# Mus musculus Interleukin-7 receptor subunit alpha (Il7r)

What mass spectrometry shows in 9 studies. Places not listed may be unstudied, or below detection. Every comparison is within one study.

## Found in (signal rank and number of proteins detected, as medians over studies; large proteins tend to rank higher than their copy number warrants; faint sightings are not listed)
CD4+ T cells [rank 3900 of 7100 (3 studies, 3800 to 4000)]
IMG microglial cells [rank 4600 of 7300 (1 study)]

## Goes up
membrane fraction of bone marrow cells from INR leukemic mice cultured ex vivo; methyl beta-cyclodextrin (6 h) vs vehicle: 1.7× (n=3)
membrane fraction of bone marrow cells from INR leukemic mice cultured ex vivo; methyl beta-cyclodextrin (24 h) vs vehicle: 4× (n=3)
membrane fraction of bone marrow cells from INR leukemic mice co-cultured with bone marrow endothelial cells; Compound 27 Elovl1 inhibitor (7 days) vs vehicle: 4.1× (n=3)
macrophages differentiated in culture from mouse Hoxb8 progenitors with M-CSF; LPS (100 ng/ml, 24 h) vs untrained: 2× (n=4)

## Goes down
primary CD4+ T cells from mice transduced with a Foxk1 vector vs primary CD4+ T cells from mice transduced with an empty vector; FOXK1 overexpression vs empty vector, both activated with CD3/CD28 for 48 h: 1.6× (n=4)
primary CD4+ T cells from mice transduced with an empty vector; CD3/CD28 activation for 24 h vs non-stimulated, empty vector: 1.6× (n=4)
CD8+ T cells from wild-type mice; CD3/CD28 stimulation for 48 h vs not stimulated, Foxk1 knockout: quantified only in KO unstimulated (n=4)

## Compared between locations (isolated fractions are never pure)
Mus musculus T-cell blasts; TIS vs parental cell lysate: 30× higher (n=3)